**NIPA-like protein 3 (NIPAL3), Homo sapiens**

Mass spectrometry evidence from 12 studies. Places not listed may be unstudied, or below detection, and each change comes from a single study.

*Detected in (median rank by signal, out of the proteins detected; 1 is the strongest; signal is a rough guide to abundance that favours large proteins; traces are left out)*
• Merkel cell carcinoma xenograft tumor (Homo sapiens with Mus musculus)	no. 3400 of 11000 (1 study)
• IMR-90 cells	no. 2800 of 7500 (1 study)
• prefrontal cortex	no. 4400 of 8500 (1 study)
• N/TERT-1 keratinocytes	no. 4700 of 6900 (1 study)
• SK-MEL-2 cells	no. 5300 of 8000 (1 study)
• NCI-H929 cells	no. 5500 of 8500 (1 study)
• SK-MEL-28 cells	no. 6300 of 11000 (1 study)
• HCT116 cells	no. 6700 of 11000 (1 study)

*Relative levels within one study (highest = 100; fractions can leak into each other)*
• HCC1419 cells 100, SUM149PT cells 67, BT-20 cells 59, HCC1143 cells 55, down to CAL-51 cells 27

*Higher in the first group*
• replicative senescent vs proliferative [total lysate of human IMR90 lung fibroblasts]: 1.5x (n=4)
• Inflachromene (5 days) vs untreated [proliferative early-passage human IMR90 lung fibroblasts]: 2.1x (n=3)
• DMAG-17 (3 days) vs untreated [proliferative early-passage human IMR90 lung fibroblasts]: 2x (n=3)
• replicative senescence vs proliferative [human IMR90 lung fibroblasts]: 1.6x (n=4)
• erdafitinib-resistant vs parental [human JMSU1 bladder cancer cells]: 1.8x (n=3)
• acidic pH 6.4 vs pH 7.4, both in hypoxia [human SW1222 colorectal cancer cells]: 2.6x (n=3)

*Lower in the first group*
• influenza A virus infection (18 h) vs mock [human A549 cells]: 1.5x (n=3)
• 10 µM TCBPA vs DMSO (8 days) [in vitro differentiated human SGBS adipocytes]: 1.8x (n=4)